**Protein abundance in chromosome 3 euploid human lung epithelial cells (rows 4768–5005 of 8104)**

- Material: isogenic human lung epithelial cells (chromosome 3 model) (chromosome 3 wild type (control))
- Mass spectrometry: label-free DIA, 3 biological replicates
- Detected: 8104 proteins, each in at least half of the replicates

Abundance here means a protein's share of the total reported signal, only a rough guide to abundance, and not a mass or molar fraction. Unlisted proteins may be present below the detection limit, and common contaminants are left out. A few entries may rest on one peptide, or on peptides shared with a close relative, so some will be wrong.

| gene name | protein name | share (ppm) |
| --- | --- | --- |
| SLC25A26 | Mitochondrial S-adenosylmethionine carrier protein | 20 |
| DMAC1 | Distal membrane-arm assembly complex protein 1 | 20 |
| NADK2 | NAD kinase 2, mitochondrial | 20 |
| SLC44A2 | Choline transporter-like protein 2 | 20 |
| KIN | DNA/RNA-binding protein KIN17 | 20 |
| PPIL2 | RING-type E3 ubiquitin-protein ligase PPIL2 | 20 |
| ZNF768 | Zinc finger protein 768 | 20 |
| MIER1 | Mesoderm induction early response protein 1 | 20 |
| LMAN2L | VIP36-like protein | 20 |
| ANAPC13 | Anaphase-promoting complex subunit 13 | 20 |
| XIAP | E3 ubiquitin-protein ligase XIAP | 20 |
| METTL17 | Ribosome assembly protein METTL17, mitochondrial | 20 |
| METTL2B | tRNA N(3)-cytidine methyltransferase METTL2B | 20 |
| OTUD4 | OTU domain-containing protein 4 | 20 |
| CNRIP1 | CB1 cannabinoid receptor-interacting protein 1 | 20 |
| SLC35F6 | Solute carrier family 35 member F6 | 20 |
| TIMM17A | Mitochondrial import inner membrane translocase subunit Tim17-A | 20 |
| DYM | Dymeclin | 20 |
| ELP5 | Elongator complex protein 5 | 20 |
| MAPRE3 | Microtubule-associated protein RP/EB family member 3 | 20 |
| ALDH1A1 | Aldehyde dehydrogenase 1A1 | 20 |
| HSD17B8 | (3R)-3-hydroxyacyl-CoA dehydrogenase | 20 |
| SLCO1C1 | Solute carrier organic anion transporter family member 1C1 | 20 |
| MTMR14 | Phosphatidylinositol-3,5-bisphosphate 3-phosphatase MTMR14 | 20 |
| MED14 | Mediator of RNA polymerase II transcription subunit 14 | 20 |
| SLC25A32 | Solute carrier family 25 member 32 | 20 |
| OXSM | 3-oxoacyl-[acyl-carrier-protein] synthase, mitochondrial | 20 |
| GTF2H1 | General transcription factor IIH subunit 1 | 20 |
| KIF14 | Kinesin-like protein KIF14 | 20 |
| ZCCHC3 | Zinc finger CCHC domain-containing protein 3 | 20 |
| PSMG4 | Proteasome assembly chaperone 4 | 20 |
| RNASEH2B | Ribonuclease H2 subunit B | 20 |
| DCP1A | mRNA-decapping enzyme 1A | 20 |
| NQO2 | Ribosyldihydronicotinamide dehydrogenase [quinone] | 20 |
| PI4KB | Phosphatidylinositol 4-kinase beta | 20 |
| GDAP1 | Ganglioside-induced differentiation-associated protein 1 | 20 |
| BIRC6 | Dual E2 ubiquitin-conjugating enzyme/E3 ubiquitin-protein ligase BIRC6 | 20 |
| ZC3H4 | Zinc finger CCCH domain-containing protein 4 | 20 |
| HUS1 | Checkpoint protein HUS1 | 20 |
| PHACTR4 | Phosphatase and actin regulator 4 | 20 |
| DHODH | Dihydroorotate dehydrogenase (quinone), mitochondrial | 20 |
| TBPL1 | TATA box-binding protein-like 1 | 20 |
| PRNP | Major prion protein | 20 |
| GPX8 | Probable glutathione peroxidase 8 | 20 |
| ARHGEF5 | Rho guanine nucleotide exchange factor 5 | 20 |
| NEBL | Nebulette | 20 |
| PARL | Presenilin-associated rhomboid-like protein, mitochondrial | 20 |
| WASH6P | WAS protein family homolog 6 | 20 |
| RPUSD3 | Mitochondrial mRNA pseudouridine synthase RPUSD3 | 20 |
| NCAPH2 | Condensin-2 complex subunit H2 | 20 |
| CENPH | Centromere protein H | 20 |
| MCFD2 | Multiple coagulation factor deficiency protein 2 | 20 |
| USP25 | Ubiquitin carboxyl-terminal hydrolase 25 | 20 |
| PHRF1 | PHD and RING finger domain-containing protein 1 | 20 |
| TCEAL4 | Transcription elongation factor A protein-like 4 | 20 |
| SLBP | Histone RNA hairpin-binding protein | 20 |
| GAN | Gigaxonin | 20 |
| USP34 | Ubiquitin carboxyl-terminal hydrolase 34 | 20 |
| PATJ | InaD-like protein | 20 |
| DGAT1 | Diacylglycerol O-acyltransferase 1 | 20 |
| KCMF1 | E3 ubiquitin-protein ligase KCMF1 | 20 |
| DIS3L2 | DIS3-like exonuclease 2 | 20 |
| ATF7IP | Activating transcription factor 7-interacting protein 1 | 20 |
| NOM1 | Nucleolar MIF4G domain-containing protein 1 | 20 |
| GABARAP | Gamma-aminobutyric acid receptor-associated protein | 20 |
| SUPT20H | Transcription factor SPT20 homolog | 20 |
| MGA | MAX gene-associated protein | 20 |
| LENG8 | Leukocyte receptor cluster member 8 | 20 |
| FOSL1 | Fos-related antigen 1 | 20 |
| TIMM21 | Mitochondrial import inner membrane translocase subunit Tim21 | 20 |
| GEMIN7 | Gem-associated protein 7 | 20 |
| EIF2AK4 | eIF-2-alpha kinase GCN2 | 20 |
| RAB7B | Ras-related protein Rab-7b | 20 |
| RNF31 | E3 ubiquitin-protein ligase RNF31 | 20 |
| CTU2 | Cytoplasmic tRNA 2-thiolation protein 2 | 20 |
| ECD | Protein ecdysoneless homolog | 20 |
| IMPACT | Protein IMPACT | 20 |
| DHX35 | Probable ATP-dependent RNA helicase DHX35 | 20 |
| NAA38 | N-alpha-acetyltransferase 38, NatC auxiliary subunit | 20 |
| HPS6 | BLOC-2 complex member HPS6 | 20 |
| RHBDD1 | Rhomboid-related protein 4 | 20 |
| TBC1D13 | TBC1 domain family member 13 | 20 |
| CNIH1 | Protein cornichon homolog 1 | 20 |
| POLR2M | DNA-directed RNA polymerase II subunit GRINL1A, isoforms 4/5 | 20 |
| FHOD1 | FH1/FH2 domain-containing protein 1 | 20 |
| TRAPPC6B | Trafficking protein particle complex subunit 6B | 20 |
| PLEKHA4 | Pleckstrin homology domain-containing family A member 4 | 20 |
| METTL14 | N(6)-adenosine-methyltransferase non-catalytic subunit METTL14 | 20 |
| SLC7A6OS | Probable RNA polymerase II nuclear localization protein SLC7A6OS | 19 |
| BORCS7 | BLOC-1-related complex subunit 7 | 19 |
| FADD | FAS-associated death domain protein | 19 |
| MYO9B | Unconventional myosin-IXb | 19 |
| TLCD1 | TLC domain-containing protein 1 | 19 |
| BORCS6 | BLOC-1-related complex subunit 6 | 19 |
| NDUFV3 | NADH dehydrogenase [ubiquinone] flavoprotein 3, mitochondrial | 19 |
| PRC1 | Protein regulator of cytokinesis 1 | 19 |
| NAGA | Alpha-N-acetylgalactosaminidase | 19 |
| GALNS | N-acetylgalactosamine-6-sulfatase | 19 |
| GAK | Cyclin-G-associated kinase | 19 |
| RILPL1 | RILP-like protein 1 | 19 |
| UBIAD1 | UbiA prenyltransferase domain-containing protein 1 | 19 |
| PKIG | cAMP-dependent protein kinase inhibitor gamma | 19 |
| SACS | Sacsin | 19 |
| CRYZL1 | Quinone oxidoreductase-like protein 1 | 19 |
| CRTC2 | CREB-regulated transcription coactivator 2 | 19 |
| RFX1 | MHC class II regulatory factor RFX1 | 19 |
| DNAJC17 | DnaJ homolog subfamily C member 17 | 19 |
| HEMK2 | Methyltransferase HEMK2 | 19 |
| PEX6 | Peroxisomal ATPase PEX6 | 19 |
| IFT74 | Intraflagellar transport protein 74 homolog | 19 |
| CFAP36 | Cilia- and flagella-associated protein 36 | 19 |
| SAMD1 | Sterile alpha motif domain-containing protein 1 | 19 |
| DDAH2 | Putative hydrolase DDAH2 | 19 |
| RETREG2 | Reticulophagy regulator 2 | 19 |
| DUSP12 | Dual specificity protein phosphatase 12 | 19 |
| SIRT2 | NAD-dependent protein deacetylase sirtuin-2 | 19 |
| C2CD5 | C2 domain-containing protein 5 | 19 |
| LPGAT1 | Acyl-CoA:lysophosphatidylglycerol acyltransferase 1 | 19 |
| FBXO38 | F-box only protein 38 | 19 |
| NECTIN1 | Nectin-1 | 19 |
| SLC25A46 | Mitochondrial outer membrane protein SLC25A46 | 19 |
| CTDP1 | RNA polymerase II subunit A C-terminal domain phosphatase | 19 |
| INTS4 | Integrator complex subunit 4 | 19 |
| CAMSAP3 | Calmodulin-regulated spectrin-associated protein 3 | 19 |
| HDAC3 | Histone deacetylase 3 | 19 |
| ISG20L2 | Interferon-stimulated 20 kDa exonuclease-like 2 | 19 |
| CDCA5 | Sororin | 19 |
| USP22 | Ubiquitin carboxyl-terminal hydrolase 22 | 19 |
| THAP11 | THAP domain-containing protein 11 | 19 |
| TMCC3 | Transmembrane and coiled-coil domain protein 3 | 19 |
| SNCG | Gamma-synuclein | 19 |
| TM2D1 | TM2 domain-containing protein 1 | 19 |
| FOSL2 | Fos-related antigen 2 | 19 |
| TOR1B | Torsin-1B | 19 |
| MRPL57 | Large ribosomal subunit protein mL63 | 19 |
| PANK3 | Pantothenate kinase 3 | 19 |
| PMS2 | Mismatch repair endonuclease PMS2 | 19 |
| PTCD1 | Pentatricopeptide repeat-containing protein 1, mitochondrial | 19 |
| ZMIZ1 | Zinc finger MIZ domain-containing protein 1 | 19 |
| SLC20A2 | Sodium-dependent phosphate transporter 2 | 19 |
| GPATCH8 | G patch domain-containing protein 8 | 19 |
| LXN | Latexin | 19 |
| CAMK2G | Calcium/calmodulin-dependent protein kinase type II subunit gamma | 19 |
| MIS12 | Protein MIS12 homolog | 19 |
| AGPAT2 | 1-acyl-sn-glycerol-3-phosphate acyltransferase beta | 19 |
| SPEN | Msx2-interacting protein | 19 |
| ADAM17 | Disintegrin and metalloproteinase domain-containing protein 17 | 19 |
| WDR41 | WD repeat-containing protein 41 | 19 |
| KEAP1 | Kelch-like ECH-associated protein 1 | 19 |
| D2HGDH | D-2-hydroxyglutarate dehydrogenase, mitochondrial | 19 |
| TDRKH | Tudor and KH domain-containing protein | 19 |
| NDE1 | Nuclear distribution protein nudE homolog 1 | 19 |
| SNX18 | Sorting nexin-18 | 19 |
| GINS1 | DNA replication complex GINS protein PSF1 | 19 |
| ALG8 | Dolichyl pyrophosphate Glc1Man9GlcNAc2 alpha-1,3-glucosyltransferase | 19 |
| SIRT1 | NAD-dependent protein deacetylase sirtuin-1 | 19 |
| RLIG1 | RNA ligase 1 | 19 |
| CHCHD6 | MICOS complex subunit MIC25 | 19 |
| ATG12 | Ubiquitin-like protein ATG12 | 19 |
| HERC1 | Probable E3 ubiquitin-protein ligase HERC1 | 19 |
| MFSD5 | Molybdate-anion transporter | 19 |
| RNF123 | E3 ubiquitin-protein ligase RNF123 | 19 |
| KANK1 | KN motif and ankyrin repeat domain-containing protein 1 | 19 |
| AKR1C3 | Aldo-keto reductase family 1 member C3 | 19 |
| UTP23 | rRNA-processing protein UTP23 homolog | 19 |
| SVIL | Supervillin | 19 |
| MRFAP1 | MORF4 family-associated protein 1 | 19 |
| OPTN | Optineurin | 19 |
| FRMD8 | FERM domain-containing protein 8 | 19 |
| SYTL1 | Synaptotagmin-like protein 1 | 19 |
| AFF4 | AF4/FMR2 family member 4 | 19 |
| TRMT13 | tRNA:m(4)X modification enzyme TRM13 homolog | 19 |
| TXN2 | Thioredoxin, mitochondrial | 19 |
| ODR4 | Protein odr-4 homolog | 19 |
| ELP4 | Elongator complex protein 4 | 19 |
| CDC45 | Cell division control protein 45 homolog | 19 |
| VEZF1 | Vascular endothelial zinc finger 1 | 19 |
| FYCO1 | FYVE and coiled-coil domain-containing protein 1 | 19 |
| YBEY | Endoribonuclease YbeY | 19 |
| MGAT2 | Alpha-1,6-mannosyl-glycoprotein 2-beta-N-acetylglucosaminyltransferase | 19 |
| VSNL1 | Visinin-like protein 1 | 19 |
| PTP4A1 | Protein tyrosine phosphatase type IVA 1 | 19 |
| RNF170 | E3 ubiquitin-protein ligase RNF170 | 19 |
| PHF23 | PHD finger protein 23 | 19 |
| ZCCHC9 | Zinc finger CCHC domain-containing protein 9 | 19 |
| CDCA8 | Borealin | 19 |
| FANCD2 | Fanconi anemia group D2 protein | 19 |
| ERLEC1 | Endoplasmic reticulum lectin 1 | 19 |
| TMEM237 | Transmembrane protein 237 | 19 |
| AVL9 | Late secretory pathway protein AVL9 homolog | 19 |
| ESPL1 | Separin | 19 |
| FARS2 | Phenylalanine--tRNA ligase, mitochondrial | 19 |
| PAIP2 | Polyadenylate-binding protein-interacting protein 2 | 19 |
| TXNDC15 | Thioredoxin domain-containing protein 15 | 19 |
| POMP | Proteasome maturation protein | 18 |
| HDAC4 | Histone deacetylase 4 | 18 |
| GSTT2 | Glutathione S-transferase theta-2 | 18 |
| NAV2 | Neuron navigator 2 | 18 |
| GMNN | Geminin | 18 |
| FCSK | L-fucose kinase | 18 |
| CAAP1 | Caspase activity and apoptosis inhibitor 1 | 18 |
| EPN2 | Epsin-2 | 18 |
| ABL2 | Tyrosine-protein kinase ABL2 | 18 |
| TRAPPC12 | Trafficking protein particle complex subunit 12 | 18 |
| RPL22L1 | Ribosomal protein eL22-like | 18 |
| DTX3L | E3 ubiquitin-protein ligase DTX3L | 18 |
| TLE5 | TLE family member 5 | 18 |
| COQ8B | Atypical kinase COQ8B, mitochondrial | 18 |
| NAA40 | N-alpha-acetyltransferase 40 | 18 |
| ZMYM3 | Zinc finger MYM-type protein 3 | 18 |
| TOR4A | Torsin-4A | 18 |
| PDF | Peptide deformylase, mitochondrial | 18 |
| KLF16 | Krueppel-like factor 16 | 18 |
| PSD3 | PH and SEC7 domain-containing protein 3 | 18 |
| POGLUT2 | Protein O-glucosyltransferase 2 | 18 |
| CHD7 | Chromodomain-helicase-DNA-binding protein 7 | 18 |
| VPS37C | Vacuolar protein sorting-associated protein 37C | 18 |
| ANKS1A | Ankyrin repeat and SAM domain-containing protein 1A | 18 |
| ARHGAP35 | Rho GTPase-activating protein 35 | 18 |
| BNIP2 | BCL2/adenovirus E1B 19 kDa protein-interacting protein 2 | 18 |
| LACTB | Serine beta-lactamase-like protein LACTB, mitochondrial | 18 |
| NMRAL1 | NmrA-like family domain-containing protein 1 | 18 |
| SLC39A1 | Zinc transporter ZIP1 | 18 |
| RIOK2 | Serine/threonine-protein kinase RIO2 | 18 |
| SETD2 | Histone-lysine N-methyltransferase SETD2 | 18 |
| PRRC2B | Protein PRRC2B | 18 |
| CDC42EP1 | Cdc42 effector protein 1 | 18 |
| FOXK2 | Forkhead box protein K2 | 18 |
| MED29 | Mediator of RNA polymerase II transcription subunit 29 | 18 |
| CYB5R4 | Cytochrome b5 reductase 4 | 18 |
| CNNM4 | Metal transporter CNNM4 | 18 |
| ATRIP | ATR-interacting protein | 18 |
| SLPI | Antileukoproteinase | 18 |
| NUDT15 | Nucleotide triphosphate diphosphatase NUDT15 | 18 |
| CC2D1B | Coiled-coil and C2 domain-containing protein 1B | 18 |
| LPIN3 | Phosphatidate phosphatase LPIN3 | 18 |
| CENPB | Major centromere autoantigen B | 18 |
| CCDC127 | Coiled-coil domain-containing protein 127 | 18 |